ANK_REP_REGION domain-containing protein (CELE_F22G12.4) in Caenorhabditis elegans

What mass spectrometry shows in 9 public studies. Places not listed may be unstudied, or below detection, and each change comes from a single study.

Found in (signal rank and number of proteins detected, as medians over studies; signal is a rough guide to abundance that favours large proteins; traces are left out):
• young adult: rank 2000 of 5400 (1 study)
• whole organism: rank 1800 of 4000 (2 studies, 1600 to 2000)
• dauer larva: rank 1800 of 3100 (1 study)
• whole animal: rank 2500 of 5000 (3 studies, 2500 to 2900)

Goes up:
• day 6 vs day 0, wild type [insoluble protein aggregates from Caenorhabditis elegans]: 1.5x (n=3)
• added Sip1 vs no added chaperone [insoluble fraction of lysate from non-synchronized hsp-17 deletion Caenorhabditis elegans heated at 37 °C]: 6.3x (n=4)

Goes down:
• added Hsp17 vs no added chaperone [soluble fraction of lysate from non-synchronized hsp-17 deletion Caenorhabditis elegans heated at 37 °C]: 2.1x (n=4)
• added Sip1 vs no added chaperone [soluble fraction of lysate from non-synchronized hsp-17 deletion Caenorhabditis elegans heated at 37 °C]: 5.9x (n=4)

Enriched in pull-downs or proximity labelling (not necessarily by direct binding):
• Sip1 pull-down vs pre-immune serum control, at 37 °C [antiserum co-immunoprecipitations from lysate of mixed-stage Caenorhabditis elegans worms]: 7.2x (n=3)
• Hsp16.2 pull-down vs pre-immune serum control, at 37 °C [antiserum co-immunoprecipitations from lysate of mixed-stage Caenorhabditis elegans worms]: 8.6x (n=3)